== Protein content of wild-type Bartonella henselae Houston-1 cells grown on sheep blood agar [1-224 of 898] ==

Bartonella henselae, the agent of cat-scratch disease, can cause vasoproliferative lesions such as bacillary angiomatosis in people with weakened immunity. The study identified an autotransporter, BafA, that acts on the host VEGF receptor-2 pathway and drives blood-vessel growth. Here, wild-type bacteria of the type strain were harvested from four-day cultures on Columbia agar with defibrinated sheep blood, lysed and analysed by shotgun proteomics, partly to confirm that the adhesin BadA and the type IV secretion machinery are made.

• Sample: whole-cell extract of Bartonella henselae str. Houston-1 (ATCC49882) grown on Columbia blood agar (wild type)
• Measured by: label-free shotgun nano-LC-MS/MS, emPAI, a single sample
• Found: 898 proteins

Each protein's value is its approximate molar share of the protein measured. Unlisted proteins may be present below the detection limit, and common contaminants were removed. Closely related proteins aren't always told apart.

ndk (Nucleoside diphosphate kinase): 41000 ppm; groEL (Chaperonin GroEL): 27000 ppm; purE (N5-carboxyaminoimidazole ribonucleotide mutase): 24000 ppm; rplM (Large ribosomal subunit protein uL13): 20000 ppm; tuf1 (Elongation factor Tu): 18000 ppm; acpP (Acyl carrier protein): 15000 ppm; dinJ2 (DNA-damage-inducible protein): 15000 ppm; rpoZ (DNA-directed RNA polymerase subunit omega): 15000 ppm; hupB (DNA-binding protein): 15000 ppm; dinJ1 (DNA-damage-inducible protein): 15000 ppm; BH02000 (peptidylprolyl isomerase): 13000 ppm.
ppiB1 (peptidyl-prolyl cis-trans isomerase): 12000 ppm; BH16400 (C-type lysozyme inhibitor domain-containing protein): 11000 ppm; BH16250 (ABC transporter substrate-binding protein): 9600 ppm; mdh (Malate dehydrogenase): 9500 ppm; rplV (Large ribosomal subunit protein uL22): 9300 ppm; hemS (hemin degrading protein): 9000 ppm; rpsM (Small ribosomal subunit protein uS13): 8800 ppm; rpsQ (Small ribosomal subunit protein uS17): 8300 ppm; infA (Translation initiation factor IF-1): 8300 ppm; BH00190 (expressed protein): 8300 ppm; rpsD (Small ribosomal subunit protein uS4): 7600 ppm.
fumC (Fumarate hydratase class II): 7600 ppm; pdhA (Pyruvate dehydrogenase E1 component subunit alpha): 7600 ppm; dapA (4-hydroxy-tetrahydrodipicolinate synthase): 7100 ppm; fabB (3-oxoacyl-[acyl-carrier-protein ] synthase I): 6800 ppm; BH16490 (Saccharopine dehydrogenase): 6800 ppm; BH16390 (C-type lysozyme inhibitor domain-containing protein): 6800 ppm; fabI2 (Enoyl-[acyl-carrier-protein] reductase): 6200 ppm; atpH (ATP synthase subunit delta): 5800 ppm; grxC (glutaredoxin): 5800 ppm; clpP (ATP-dependent Clp protease proteolytic subunit): 5800 ppm; hfq (RNA-binding protein Hfq): 5800 ppm.
dnaK (Chaperone protein DnaK): 5600 ppm; atpD (ATP synthase subunit beta): 5400 ppm; pyrE (Orotate phosphoribosyltransferase): 5200 ppm; ssb4 (single-stranded DNA-binding protein): 5000 ppm; rpsB (Small ribosomal subunit protein uS2): 4900 ppm; BH06190 (hit-like protein involved in cell-cycle regulation): 4600 ppm; ibpA2 (small heat shock protein): 4600 ppm; rpsP (Small ribosomal subunit protein bS16): 4600 ppm; fusA (Elongation factor G): 4600 ppm; pal (peptidoglycan-associated lipoprotein): 4600 ppm; BH04520 (phosphatase): 4600 ppm.
omp89 (Outer membrane protein assembly factor BamA): 4500 ppm; pdhC (Acetyltransferase component of pyruvate dehydrogenase complex): 4400 ppm; BH00500 (Serine aminopeptidase S33 domain-containing protein): 4200 ppm; rho (transcription termination factor Rho): 4200 ppm; dapD (2,3,4,5-tetrahydropyridine-2,6-dicarboxylate N-succinyltransferase): 3900 ppm; BH15840 (SapC-related protein): 3900 ppm; sodC (Superoxide dismutase): 3900 ppm; rplJ (Large ribosomal subunit protein uL10): 3600 ppm; rpsS (Small ribosomal subunit protein uS19): 3600 ppm; BH13580 (expressed protein): 3600 ppm; rplE (Large ribosomal subunit protein uL5): 3500 ppm.
BH06420 (DUF2059 domain-containing protein): 3500 ppm; sdhA (Succinate dehydrogenase flavoprotein subunit): 3500 ppm; rplN (Large ribosomal subunit protein uL14): 3400 ppm; pdhB (pyruvate dehydrogenase E1 component beta subunit): 3300 ppm; BH13190 (Uncharacterized protein): 3300 ppm; prsA (ribose-phosphate pyrophosphokinase): 3200 ppm; trxA (thioredoxin): 3100 ppm; nuoC (NADH-quinone oxidoreductase subunit C): 3100 ppm; ilvC (Ketol-acid reductoisomerase (NADP(+))): 3000 ppm; BH11610 (Lipoprotein): 2900 ppm; livJ (Branched chain aa ABC transporter, periplasmic aa-binding protein): 2900 ppm.
BH13890 (DUF4167 domain-containing protein): 2900 ppm; rpsG (Small ribosomal subunit protein uS7): 2900 ppm; BH11510 (outer membrane protein): 2900 ppm; BH10640 (DUF2497 domain-containing protein): 2800 ppm; pdhD2 (Dihydrolipoyl dehydrogenase): 2800 ppm; BH06370 (ABC transporter, periplasmic amino acid-binding protein): 2800 ppm; pepN (aminopeptidase N): 2700 ppm; accC (Biotin carboxylase): 2700 ppm; BH08730 (Invasion associated locus B family protein): 2600 ppm; nrdE (ribonucleoside-diphosphate reductase): 2600 ppm; accA (acetyl-coenzyme A carboxylase carboxyl transferase subunit alpha): 2500 ppm.
rpmI (Large ribosomal subunit protein bL35): 2500 ppm; lemA (cytoplasmic membrane protein): 2500 ppm; recA (Protein RecA): 2500 ppm; rplY (Large ribosomal subunit protein bL25): 2500 ppm; atpG (ATP synthase gamma chain): 2400 ppm; panB (3-methyl-2-oxobutanoate hydroxymethyltransferase): 2400 ppm; htrA (Probable periplasmic serine endoprotease DegP-like): 2400 ppm; pgk (Phosphoglycerate kinase): 2400 ppm; BH02500 (aminopeptidase): 2400 ppm; BH14980 (Conjugal transfer protein TrbH): 2300 ppm; nrdF (ribonucleoside-diphosphate reductase subunit beta): 2300 ppm.
glyA (Serine hydroxymethyltransferase): 2300 ppm; sucA (alpha-ketoglutarate dehydrogenase): 2300 ppm; sucC (Succinate--CoA ligase [ADP-forming] subunit beta): 2300 ppm; tsf (Elongation factor Ts): 2300 ppm; atpF1 (ATP synthase subunit b 1): 2200 ppm; ribH (6,7-dimethyl-8-ribityllumazine synthase): 2200 ppm; atpC (ATP synthase epsilon chain): 2200 ppm; BH16100 (Uncharacterized protein): 2200 ppm; bcp (bacterioferritin comigratory protein): 2200 ppm; folD (Bifunctional protein FolD): 2200 ppm; gap (glyceraldehyde-3-phosphate dehydrogenase): 2200 ppm.
ilvE (branched-chain amino acid aminotransferase): 2200 ppm; sodB (superoxide dismutase): 2100 ppm; fabF1 (3-oxoacyl-[acyl-carrier-protein] synthase 2): 2100 ppm; gltA (Citrate synthase): 2100 ppm; pepA (Leucyl aminopeptidase): 2000 ppm; atpF2 (ATP synthase subunit b 2): 2000 ppm; guaB (inosine-5'-monophosphate dehydrogenase): 2000 ppm; BH05730 (TM2 domain-containing protein): 1900 ppm; BH06560 (Hypothetical genomic island protein): 1900 ppm; psd (Phosphatidylserine decarboxylase proenzyme): 1900 ppm; vapD (killer protein): 1900 ppm.
rplL (Large ribosomal subunit protein bL12): 1900 ppm; rpoB (DNA-directed RNA polymerase subunit beta): 1900 ppm; BH15500 (Outer-membrane lipoprotein carrier protein): 1900 ppm; grpE (Protein GrpE): 1900 ppm; BH01040 (Large ribosomal subunit protein mL45): 1900 ppm; serC (phosphoserine aminotransferase): 1900 ppm; purC (Phosphoribosylaminoimidazole-succinocarboxamide synthase): 1800 ppm; nusA (transcription termination/antitermination protein nusA): 1800 ppm; gcvT (glycine cleavage system protein T): 1800 ppm; BH12230 (ABC transporter, periplasmic oligopeptide-binding protein): 1800 ppm; acnA (aconitate hydratase): 1800 ppm.
parB (chromosome partitioning protein, ParB): 1800 ppm; rplS (Large ribosomal subunit protein bL19): 1800 ppm; sucD (Succinate--CoA ligase): 1800 ppm; dut (Deoxyuridine 5'-triphosphate nucleotidohydrolase): 1700 ppm; BH07160 (Hypothetical genomic island protein): 1700 ppm; rpoA (DNA-directed RNA polymerase subunit alpha): 1700 ppm; rnd1 (Ribonuclease D): 1700 ppm; purQ (Phosphoribosylformylglycinamidine synthase subunit PurQ): 1700 ppm; fbaB (fructose-bisphosphate aldolase): 1700 ppm; BH08300 (cold shock protein): 1600 ppm; yaeC (lipoprotein): 1600 ppm.
BH11740 (Metallo-beta-lactamase domain-containing protein): 1600 ppm; BH04070 (Ancillary SecYEG translocon subunit/Cell division coordinator CpoB TPR domain-containing protein): 1600 ppm; fabG (3-oxoacyl-(Acyl carrierprotein) reductase): 1600 ppm; tig (Trigger factor): 1600 ppm; lebB (signal peptidase I): 1500 ppm; thyA (Thymidylate synthase): 1500 ppm; dnaJ2 (heat shock protein DnaJ): 1500 ppm; adh (Alcohol dehydrogenase (Quinone oxidoreductase)): 1500 ppm; hrcA (Heat-inducible transcription repressor HrcA): 1500 ppm; ugpB (glycerol-3-phosphate-binding periplasmic protein ugpB): 1500 ppm; icdA (isocitrate dehydrogenase): 1500 ppm.
proS (Proline--tRNA ligase): 1500 ppm; atpA (ATP synthase subunit alpha): 1500 ppm; acsA (Acetyl-coenzyme A synthetase): 1500 ppm; secA (Protein translocase subunit SecA): 1400 ppm; rpoC (DNA-directed RNA polymerase subunit beta'): 1400 ppm; asd (Aspartate-semialdehyde dehydrogenase): 1300 ppm; guaA (GMP synthase [glutamine-hydrolyzing]): 1300 ppm; BH06700 (Hypothetical genomic island protein): 1300 ppm; BH06770 (Hypothetical genomic island protein): 1300 ppm; BH07600 (Outer membrane protein assembly factor BamE domain-containing protein): 1300 ppm; BH00640 (Copper chaperone PCu(A)C): 1300 ppm.
xseB (Exodeoxyribonuclease 7 small subunit): 1300 ppm; rpsL (Small ribosomal subunit protein uS12): 1300 ppm; purL (Phosphoribosylformylglycinamidine synthase subunit PurL): 1300 ppm; rpmA (Large ribosomal subunit protein bL27): 1300 ppm; BH06720 (Hypothetical genomic island protein): 1300 ppm; BH02330 (Uncharacterized protein): 1300 ppm; fabA (3-hydroxydecanoyl-[acyl-carrier-protein] dehydratase): 1300 ppm; BH09760 (glutaredoxin): 1300 ppm; BH15180 (Glycine zipper domain-containing protein): 1300 ppm; BH14780 (Uncharacterized protein): 1300 ppm; BH04600 (Fe-S metabolism associated domain-containing protein): 1300 ppm.
rplW (Large ribosomal subunit protein uL23): 1300 ppm; ubiG (Ubiquinone biosynthesis O-methyltransferase): 1300 ppm; ychF (Ribosome-binding ATPase YchF): 1300 ppm; rpsT (Small ribosomal subunit protein bS20): 1300 ppm; nrdH (glutaredoxin-like protein nrdH): 1300 ppm; tyrS (Tyrosine--tRNA ligase): 1300 ppm; nusG (Transcription termination/antitermination protein NusG): 1300 ppm; lysC (Aspartokinase): 1300 ppm; rpmE (Large ribosomal subunit protein bL31): 1300 ppm; rpsH (Small ribosomal subunit protein uS8): 1300 ppm; rplF (Large ribosomal subunit protein uL6): 1300 ppm.
BH07470 (malate oxidoreductase): 1300 ppm; BH11110 (aminopeptidase P protein): 1200 ppm; purB (adenylosuccinate lyase): 1200 ppm; hutA (heme receptor): 1200 ppm; gatA (Glutamyl-tRNA(Gln) amidotransferase subunit A): 1200 ppm; dnaN (DNA polymerase III subunit beta): 1200 ppm; dnaX (DNA polymerase III subunit gamma/tau): 1200 ppm; purM (Phosphoribosylformylglycinamidine cyclo-ligase): 1200 ppm; ansA (L-asparaginase): 1200 ppm; rpiA (Ribose-5-phosphate isomerase A): 1200 ppm; BH11990 (Calcineurin-like phosphoesterase domain-containing protein): 1100 ppm.
BH08320 (hydrolase): 1100 ppm; tal (Probable transaldolase): 1100 ppm; dcp (peptidyl-dipeptidase dcp): 1100 ppm; prmA (ribosomal protein L11 methyltransferase): 1100 ppm; frr (Ribosome-recycling factor): 1100 ppm; proB (Glutamate 5-kinase): 1100 ppm; ctpA (Carboxy-terminal processing protease CtpA): 1100 ppm; BH11090 (sco1/2 family protein): 1100 ppm; pnp (Polyribonucleotide nucleotidyltransferase): 1100 ppm; pdxJ (pyridoxine 5'-phosphate synthase): 1100 ppm; eno (Enolase): 1100 ppm.
comL (Outer membrane protein assembly factor BamD): 1100 ppm; recR (Recombination protein RecR): 1100 ppm; BH12430 (glutathione S-transferase): 1100 ppm; ptsN (Nitrogen regulatory IIA): 1100 ppm; oppD (oligopeptide transport ATP-binding protein): 1100 ppm; hutB (Periplasmic hemin-binding protein): 1100 ppm; BH16090 (HemY N-terminal domain-containing protein): 1000 ppm; clpB (chaperone protein ClpB): 1000 ppm; pyrC1 (dihydroorotase): 1000 ppm; BH08740 (Transmembrane protein): 1000 ppm; ppdK (pyruvate, phosphate dikinase): 1000 ppm.
BH01310 (SH3b domain-containing protein): 1000 ppm; serS (Serine--tRNA ligase): 1000 ppm; def (Peptide deformylase): 1000 ppm; hutH (Histidine ammonia-lyase): 1000 ppm; BH06210 (ATP-binding protein): 1000 ppm; tktA (Transketolase): 1000 ppm; ftsH (ATP-dependent zinc metalloprotease FtsH): 990 ppm; pdhD1 (Dihydrolipoyl dehydrogenase): 980 ppm; BH12180 (ABC transporter, periplasmic oligopeptide-binding protein): 980 ppm; ibpA1 (heat shock protein): 970 ppm; aatA (aminotransferase): 970 ppm.
fabD (malonyl CoA-acyl carrier protein transacylase): 970 ppm; ppa (Inorganic pyrophosphatase): 970 ppm; BH08630 (ATP-dependent transporter): 970 ppm; rplR (Large ribosomal subunit protein uL18): 970 ppm.

The most abundant proteins are those expected of a growing bacterium: chaperones (GroEL, DnaK), elongation factors Tu and G, many ribosomal proteins, acyl carrier protein and central metabolic enzymes such as malate dehydrogenase and pyruvate dehydrogenase. The hemin-degrading protein HemS ranks high, in line with this bacterium's dependence on host-derived heme. The search covered only Bartonella sequences, so any sheep blood proteins carried over from the agar would not have been identified.